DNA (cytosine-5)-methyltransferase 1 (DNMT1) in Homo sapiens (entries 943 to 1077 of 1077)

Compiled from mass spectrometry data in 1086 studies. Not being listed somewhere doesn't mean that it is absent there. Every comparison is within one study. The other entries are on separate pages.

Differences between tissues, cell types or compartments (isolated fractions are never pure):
microdissected layers of human developing neocortex | cortical plate vs ventricular zone | 2.8-fold lower (n=4, technical repeats)
Homo sapiens cultured cells | nucleus vs cytoplasm in mock-infected cells | 3.9-fold higher (n=4)
Homo sapiens | embryonic stem cells vs foreskin fibroblasts | quantified only in hESCs (n=3)
laser-microdissected epithelial cells from human fallopian tube lesions and high-grade serous carcinoma | FOXJ1-positive vs FOXJ1-negative epithelium | 1.6-fold higher (n=25)
Homo sapiens | fibroblasts vs iPSCs | 1.9-fold lower (n=3)
Homo sapiens | foreskin fibroblasts vs H9 embryonic stem cells | 1.4-fold lower (n=3)
Homo sapiens | foreskin fibroblasts vs HS980 embryonic stem cells | 1.5-fold lower (n=3)
Homo sapiens | immortalized HCMEC/D3 cells vs primary HBMVEC | 1.6-fold higher (n=3)
Homo sapiens HEK293F cells | nuclear fraction vs cytoplasmic fraction | 3.1-fold higher (n=4)
human HEK293T cells expressing cleavable epitope-tagged REEP5 | microsomes vs cell lysate | 1.6-fold lower (n=3)
human HEK293T cells expressing cleavable epitope-tagged SEC61b | microsomes vs cell lysate | 1.6-fold lower (n=3)
Homo sapiens | HepG2 cells vs PH5CH hepatocytes | 4.3-fold lower (n=3)
Homo sapiens | HLE cells vs PH5CH hepatocytes | 2.1-fold lower (n=3)
Homo sapiens | Huh-7 Lunet hepatoma cells vs HEK293 cells | 1.7-fold lower (n=4)
Homo sapiens | HUVECs vs iPSCs | 4.9-fold lower (n=3)
Homo sapiens | KURAMOCHI vs OVSAHO cells | 2.9-fold lower (n=6)
Homo sapiens | KURAMOCHI vs NIHOVCAR3 cells | 2-fold lower (n=6)
Homo sapiens | KURAMOCHI vs CAOV3 cells | 2.5-fold lower (n=6)
Homo sapiens | low-density vs normal-density neutrophils, both after surgery | 6.5-fold lower (n=4)
Homo sapiens | MCF-7 vs HEK293 cells | 1.6-fold lower (n=3)
extracellular vesicles from human MDA-MB-231 breast cancer cells | MoVes vs small EVs | 3.7-fold lower (n=3)
human neural stem cells | nucleus vs whole cell input | 4.7-fold higher (n=4)
human neural stem cells | nucleus vs cytosol | 16-fold higher (n=4)
Homo sapiens | hSYN1::dTomato+ neurons vs SOX2::EGFP+ progenitors at day 40 | 1.5-fold lower (n=3)
Homo sapiens | hSYN1::dTomato+ neurons vs SOX2::EGFP+ progenitors at day 60 | 1.6-fold lower (n=3)
Homo sapiens | hSYN1::dTomato+ neurons vs SOX2::EGFP+ progenitors at day 90 | 1.5-fold lower (n=3)
Homo sapiens | hSYN1::dTomato+ neurons vs SOX2::EGFP+ progenitors at day 120 | 1.7-fold lower (n=3)
human SW620 colorectal cancer cells | small membrane-bound remnants vs cell lysate | quantified only in SW620 lysate (n=3)
Homo sapiens | fibroblast-like synoviocytes vs mesenchymal stromal cells | 4.4-fold lower (n=5)

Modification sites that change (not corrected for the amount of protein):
K1094 ubiquitylation (diGly remnant) (P26358): human HAP1 cells | azacytidine (4 h) vs cytidine (4 h) | 22-fold higher (n=3)
K1572 ubiquitylation (diGly remnant) (P26358): human HAP1 cells | azacytidine (4 h) vs cytidine (4 h) | 6.8-fold higher (n=3)
K173 acetylation (P26358): human HAP1 cells | MS-275 (3 µM, 24 h) vs untreated | 1.7-fold higher (n=3)
K586 ubiquitylation (diGly remnant) (P26358): human HAP1 cells | azacytidine (4 h) vs cytidine (4 h) | 39-fold higher (n=3)
K889 ubiquitylation (diGly remnant) (P26358): human HAP1 cells | azacytidine (4 h) vs cytidine (4 h) | 9-fold higher (n=3)
K928 ubiquitylation (diGly remnant) (P26358): human HAP1 cells | azacytidine (4 h) vs cytidine (4 h) | 10-fold higher (n=3)
S1095 phosphorylation (P26358): human pluripotent stem cells differentiating into cerebral organoids | 8 days vs 0 min of differentiation | 1.4-fold lower (n=4)
S1105 phosphorylation (P26358): human BL-2 Burkitt lymphoma cells | 30 min anti-IgM stimulation vs unstimulated, both with DMSO solvent | 1.3-fold lower (n=2)
S1105 phosphorylation (P26358): human DLD-1 cells | 10% serum (10 min) vs untreated | 1.6-fold lower (n=4)
S1105 phosphorylation (P26358): human pluripotent stem cells differentiating into cerebral organoids | 8 days vs 0 min of differentiation | 1.5-fold lower (n=4)
S127 phosphorylation (P26358): human 5637 bladder cancer cells | hypoxia and glucose deprivation vs normoxia and glucose-replete | 5.2-fold lower (n=3)
S127 phosphorylation (P26358): FACS-sorted erythroid cells from in vitro differentiation of human CD34+ hematopoietic stem and progenitor cells | orthochromatic stage vs polychromatophilic stage | 3.9-fold lower (n=4)
S127 phosphorylation (P26358): human NCI-H358 lung cancer cells | MRTX1257 (24 h) vs DMSO | 1.8-fold lower (n=4)
S127 phosphorylation (P26358): human Jurkat T cells | activation for 18 h vs unstimulated | 1.8-fold higher (n=3)
S127 phosphorylation (P26358): human MDA-MB-231 breast cancer cells | 500 nM HSND80 (24 h) vs DMSO | 2.3-fold lower (n=4)
S127 phosphorylation (P26358): human MIA PaCa-2 pancreatic cancer cells | MRTX1257 (24 h) vs DMSO | 2-fold lower (n=4)
S127 phosphorylation (P26358): human PANC-1 pancreatic carcinoma cells | vvDD-IL2 vaccinia virus infection vs mock | 1.4-fold lower (n=4)
S127 phosphorylation (P26358): human pancreatic ductal adenocarcinoma cells | copanlisib (24 h) vs vehicle control (24 h) | 2.3-fold lower (n=3)
S127 phosphorylation (P26358): human pancreatic ductal adenocarcinoma cells | copanlisib plus subasumstat (24 h) vs vehicle control (24 h) | 2.3-fold lower (n=3)
S127 phosphorylation (P26358): human RPE1 epithelial cells | DYRK1B-SFB overexpression (doxycycline, 36 h) vs DYRK1B control line | 2.1-fold lower (n=2)
S127 phosphorylation (P26358): human RPE-1 retinal pigment epithelial cells | DYRK1A(WT)-SFB overexpression vs parental | 1.9-fold lower (n=4)
S127 phosphorylation (P26358): human RPE-1 retinal pigment epithelial cells | kinase-dead DYRK1A(K188R)-SFB vs wild-type DYRK1A-SFB overexpression | 2.6-fold higher (n=4)
S127 phosphorylation (P26358): human pluripotent stem cells differentiating into cerebral organoids | 4 days vs 0 min of differentiation | 1.6-fold lower (n=4)
S127 phosphorylation (P26358): human pluripotent stem cells differentiating into cerebral organoids | 8 days vs 0 min of differentiation | 2-fold lower (n=4)
S127 phosphorylation (P26358): human SW-480 colorectal adenocarcinoma cells | LB-100 (4 µM, 12 h) vs untreated | 1.7-fold lower (n=4)
S127 phosphorylation (P26358): human U251 glioblastoma cells | 10 µM ALGERNON (72 h) vs untreated | 2.2-fold higher (n=4)
S133 phosphorylation (P26358): human PANC-1 pancreatic carcinoma cells | vvDD-IL2 vaccinia virus infection vs mock | 1.9-fold lower (n=4)
S141 phosphorylation (P26358): human BL-2 Burkitt lymphoma cells | 30 min anti-IgM stimulation vs unstimulated, both with DMSO solvent | 3.6-fold higher (n=2)
S141 phosphorylation (P26358): human retinal pigment epithelial cells | USP7 inhibitor (4 h) vs untreated | 1.3-fold higher (n=2)
S141 phosphorylation (P26358): human skin-derived mast cells cultured from skin | SCF (30 min) vs untreated | quantified only in SCF 30 min (n=3)
S141 phosphorylation (P26358): human skin-derived mast cells cultured from foreskin tissue | SCF (30 min) vs untreated | quantified only in SCF 30 min (n=3)
S143 phosphorylation (P26358): human A549-ACE2 cells | SARS-CoV-2 infection (24 h) vs mock | 1.9-fold higher (n=3)
S143 phosphorylation (P26358): human BL-2 Burkitt lymphoma cells | 30 min anti-IgM stimulation vs unstimulated, both with DMSO solvent | 1.8-fold higher (n=2)
S143 phosphorylation (P26358): human BT-474 cells | 10% serum (10 min) vs untreated | 4.7-fold higher (n=4)
S143 phosphorylation (P26358): human cardiac myocytes (HCM) in culture | 10% serum (10 min) vs untreated | 3.9-fold higher (n=4)
S143 phosphorylation (P26358): human coronary artery endothelial cells in culture | VEGFA (15 min) vs untreated | quantified only in VEGFA 15 min (n=4)
S143 phosphorylation (P26358): human DLD-1 cells | 10% serum (10 min) vs untreated | 2.1-fold higher (n=4)
S143 phosphorylation (P26358): human NCI-H358 lung cancer cells | MRTX1257 (24 h) vs DMSO | 1.5-fold lower (n=4)
S143 phosphorylation (P26358): human HaCaT cells | 10% serum (10 min) vs untreated | 3.2-fold higher (n=4)
S143 phosphorylation (P26358): human foreskin fibroblast HFF-1 cells | monkeypox virus infection (24 h) vs mock | quantified only in MPXV 24 h (n=5)
S143 phosphorylation (P26358): human Jurkat T cells | activation for 15 min vs unstimulated | 2.2-fold higher (n=3)
S143 phosphorylation (P26358): human Jurkat T cells | activation for 18 h vs unstimulated | 1.7-fold lower (n=3)
S143 phosphorylation (P26358): human MCF7 breast cancer cells | EGF 5 nM (10 min) vs unstimulated in LTED cells | 4.9-fold higher (n=3)
S143 phosphorylation (P26358): human PANC-1 pancreatic carcinoma cells | vvDD-IL2 vaccinia virus infection vs mock | 1.5-fold higher (n=4)
S143 phosphorylation (P26358): differentiated human SGBS adipocytes at day 12 | 2 µM rosiglitazone vs solvent control | 2.1-fold lower (n=4)
S143 phosphorylation (P26358): human skin-derived mast cells cultured from skin | SCF (30 min) vs untreated | quantified only in SCF 30 min (n=3)
S143 phosphorylation (P26358): human skin-derived mast cells cultured from foreskin tissue | SCF (30 min) vs untreated | quantified only in SCF 30 min (n=3)
S143 phosphorylation (P26358): human pluripotent stem cells differentiating into cerebral organoids | 8 days vs 0 min of differentiation | 1.4-fold lower (n=4)
S143 phosphorylation (P26358): human SU-DHL-4 cells | additional 10% serum (10 min) vs untreated | 1.8-fold higher (n=4)
S1447 phosphorylation (P26358): differentiated human SGBS adipocytes at day 12 | 2 µM rosiglitazone vs solvent control | 1.7-fold lower (n=4)
S1447 phosphorylation (P26358): differentiated human SGBS adipocytes at day 12 vs human SGBS preadipocytes | differentiated adipocytes (solvent) vs preadipocytes | quantified only in solvent (n=4)
S152 phosphorylation (P26358): human BL-2 Burkitt lymphoma cells | 30 min anti-IgM stimulation vs unstimulated, both with DMSO solvent | 4.5-fold higher (n=2)
S152 phosphorylation (P26358): human foreskin fibroblast HFF-1 cells | monkeypox virus infection (12 h) vs mock | quantified only in mock 12 h (n=5)
S152 phosphorylation (P26358): human foreskin fibroblast HFF-1 cells | monkeypox virus infection (24 h) vs mock | 1.5-fold lower (n=5)
S152 phosphorylation (P26358): human PANC-1 pancreatic carcinoma cells | vvDD-IL2 vaccinia virus infection vs mock | 1.8-fold lower (n=4)
S152 phosphorylation (P26358): human pluripotent stem cells differentiating into cerebral organoids | 4 days vs 0 min of differentiation | 1.4-fold lower (n=4)
S152 phosphorylation (P26358): human pluripotent stem cells differentiating into cerebral organoids | 8 days vs 0 min of differentiation | 1.6-fold lower (n=4)
S152 phosphorylation (P26358): human SW-480 colorectal adenocarcinoma cells | LB-100 (4 µM, 12 h) vs untreated | 2-fold higher (n=4)
S152 phosphorylation (P26358): human U251 glioblastoma cells | 10 µM ALGERNON (72 h) vs untreated | 1.9-fold higher (n=4)
S154 phosphorylation (P26358): human DLD-1 cells | 10% serum (10 min) vs untreated | 16-fold lower (n=4)
S154 phosphorylation (P26358): human NCI-H358 lung cancer cells | MRTX1257 (24 h) vs DMSO | 1.5-fold lower (n=4)
S154 phosphorylation (P26358): human HaCaT cells | 10% serum (10 min) vs untreated | 2.3-fold lower (n=4)
S154 phosphorylation (P26358): human MIA PaCa-2 pancreatic cancer cells | MRTX1257 (24 h) vs DMSO | 1.5-fold lower (n=4)
S154 phosphorylation (P26358): human MIA PaCa-2 cells | 10% serum (10 min) vs untreated | 2.8-fold lower (n=4)
S154 phosphorylation (P26358): human PANC-1 pancreatic carcinoma cells | vvDD-IL2 vaccinia virus infection vs mock | 2.1-fold lower (n=4)
S154 phosphorylation (P26358): human retinal pigment epithelial cells | USP7 inhibitor (2 h) vs untreated | 1.7-fold lower (n=3)
S154 phosphorylation (P26358): human RPE1 epithelial cells | DYRK1B-SFB overexpression (doxycycline, 36 h) vs DYRK1B control line | 3.1-fold lower (n=2)
S154 phosphorylation (P26358): human RPE-1 retinal pigment epithelial cells | DYRK1A(WT)-SFB overexpression vs parental | 3.6-fold lower (n=4)
S154 phosphorylation (P26358): human RPE-1 retinal pigment epithelial cells | kinase-dead DYRK1A(K188R)-SFB vs wild-type DYRK1A-SFB overexpression | 3.7-fold higher (n=4)
S154 phosphorylation (P26358): human pluripotent stem cells differentiating into cerebral organoids | 4 days vs 0 min of differentiation | 1.4-fold lower (n=4)
S154 phosphorylation (P26358): human pluripotent stem cells differentiating into cerebral organoids | 8 days vs 0 min of differentiation | 1.9-fold lower (n=4)
S154 phosphorylation (P26358): human SW837 colorectal cancer cells | MRTX1257 (24 h) vs DMSO | 1.8-fold lower (n=4)
S154 phosphorylation (P26358): human U251 glioblastoma cells | 10 µM ALGERNON (72 h) vs untreated | 1.9-fold higher (n=4)
S189 phosphorylation (P26358): human MIA PaCa-2 pancreatic cancer cells | MRTX1257 (24 h) vs DMSO | 1.6-fold lower (n=4)
S189 phosphorylation (P26358): human pancreatic ductal adenocarcinoma cells | copanlisib plus subasumstat (24 h) vs vehicle control (24 h) | 1.9-fold lower (n=3)
S394 phosphorylation (P26358): human HCT116 cells | Salmonella infection (30 min) vs uninfected | 1.5-fold lower (n=3)
S394 phosphorylation (P26358): human OVCAR5 ovarian cancer cells | cisplatin for 24 h vs untreated, V5 control cells | 2.8-fold lower (n=4)
S394 phosphorylation (P26358): human OVCAR5 ovarian cancer cells | cisplatin for 24 h vs untreated, V5-CT45 cells | 3.1-fold lower (n=4)
S394 phosphorylation (P26358): human U2OS osteosarcoma cells | ionizing irradiation vs untreated, RNA-Bee lysis | 1.9-fold higher (n=3)
S398 phosphorylation (P26358): human PANC-1 pancreatic carcinoma cells | vvDD-IL2 vaccinia virus infection vs mock | 2-fold higher (n=4)
S714 phosphorylation (P26358): human 5637 bladder cancer cells | hypoxia and glucose deprivation vs normoxia and glucose-replete | 2.3-fold lower (n=3)
S714 phosphorylation (P26358): human ACHN kidney cancer cells with RICTOR shRNA vs human ACHN kidney cancer cells with scrambled shRNA | RICTOR shRNA vs scrambled shRNA, both not irradiated | 5.5-fold higher (n=4)
S714 phosphorylation (P26358): FACS-sorted erythroid cells from in vitro differentiation of human CD34+ hematopoietic stem and progenitor cells | orthochromatic stage vs polychromatophilic stage | 2-fold lower (n=4)
S714 phosphorylation (P26358): human H1975 lung adenocarcinoma cells | osimertinib-resistant AZR3 vs sensitive parental, both treated with 50 nM osimertinib for 1 h | 1.8-fold lower (n=3)
S714 phosphorylation (P26358): human H1975 lung adenocarcinoma cells | osimertinib-resistant AZR4 vs sensitive parental, both treated with 50 nM osimertinib for 1 h | 1.8-fold lower (n=3)
S714 phosphorylation (P26358): human Jurkat T cells | activation for 15 min vs unstimulated | 3.8-fold higher (n=3)
S714 phosphorylation (P26358): human Jurkat T cells | activation for 6 h vs unstimulated | 3.6-fold higher (n=3)
S714 phosphorylation (P26358): human Jurkat T cells | activation for 18 h vs unstimulated | 3.6-fold higher (n=3)
S714 phosphorylation (P26358): human MIA PaCa-2 pancreatic cancer cells | MRTX1257 (24 h) vs DMSO | 1.3-fold lower (n=4)
S714 phosphorylation (P26358): human PANC-1 pancreatic carcinoma cells | vvDD-IL2 vaccinia virus infection vs mock | 1.3-fold lower (n=4)
S714 phosphorylation (P26358): human retinal pigment epithelial cells | USP7 inhibitor (4 h) vs untreated | 1.3-fold lower (n=2)
S714 phosphorylation (P26358): human retinal pigment epithelial cells | okadaic acid vs untreated | 1.4-fold lower (n=3)
S714 phosphorylation (P26358): human RPE1 epithelial cells | DYRK1B-SFB overexpression (doxycycline, 36 h) vs DYRK1B control line | 1.9-fold lower (n=2)
S714 phosphorylation (P26358): human RPE-1 retinal pigment epithelial cells | DYRK1A(WT)-SFB overexpression vs parental | 3.5-fold lower (n=4)
S714 phosphorylation (P26358): human RPE-1 retinal pigment epithelial cells | kinase-dead DYRK1A(K188R)-SFB vs wild-type DYRK1A-SFB overexpression | 3.2-fold higher (n=4)
S714 phosphorylation (P26358): human pluripotent stem cells differentiating into cerebral organoids | 8 days vs 0 min of differentiation | 1.6-fold lower (n=4)
S714 phosphorylation (P26358): human SW-480 colorectal adenocarcinoma cells | LB-100 (4 µM, 12 h) vs untreated | 1.5-fold lower (n=4)
S714 phosphorylation (P26358): human SW837 colorectal cancer cells | MRTX1257 (24 h) vs DMSO | 1.5-fold lower (n=4)
S714 phosphorylation (P26358): human U251 glioblastoma cells | 10 µM ALGERNON (72 h) vs untreated | 1.7-fold higher (n=4)
S732 phosphorylation (P26358): human PANC-1 pancreatic carcinoma cells | vvDD-IL2 vaccinia virus infection vs mock | 1.7-fold lower (n=4)
S954 phosphorylation (P26358): human MM.1S multiple myeloma cells | z-VAD-FMK added to carfilzomib vs carfilzomib alone | 1.7-fold lower (n=3)
T253 phosphorylation (P26358): human BL-2 Burkitt lymphoma cells | 30 min anti-IgM stimulation vs unstimulated, both with DMSO solvent | 1.4-fold lower (n=2)
T327 phosphorylation (P26358): human BL-2 Burkitt lymphoma cells | 30 min anti-IgM stimulation vs unstimulated, both with DMSO solvent | 1.9-fold lower (n=2)
T327 phosphorylation (P26358): human MIA PaCa-2 pancreatic cancer cells | MRTX1257 (24 h) vs DMSO | 2.2-fold lower (n=4)
Y399 phosphorylation (P26358): human BL-2 Burkitt lymphoma cells | 30 min anti-IgM stimulation vs unstimulated, both with DMSO solvent | 2.1-fold higher (n=2)
Y969 phosphorylation (P26358): human BL-2 Burkitt lymphoma cells | 30 min anti-IgM stimulation vs unstimulated, both with DMSO solvent | 1.4-fold higher (n=2)